**prx125 – Peroxidase in Oryza sativa**

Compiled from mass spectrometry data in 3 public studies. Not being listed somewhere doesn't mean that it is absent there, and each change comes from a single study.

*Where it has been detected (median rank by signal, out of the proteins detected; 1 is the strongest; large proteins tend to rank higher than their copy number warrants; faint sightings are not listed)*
- shoot: no. 200 of 4300 (1 study)
- shoot (Oryza sativa with Rhizoctonia solani): no. 200 of 4300 (1 study)
- leaf: no. 4100 of 8200 (2 studies, 2400 to 5700)

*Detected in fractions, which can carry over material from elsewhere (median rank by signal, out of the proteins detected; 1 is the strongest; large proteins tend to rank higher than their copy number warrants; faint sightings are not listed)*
- shoot, extracellular vesicles (Oryza sativa with Rhizoctonia solani): no. 440 of 3300 (1 study)
- shoot, extracellular vesicles: no. 520 of 3900 (1 study)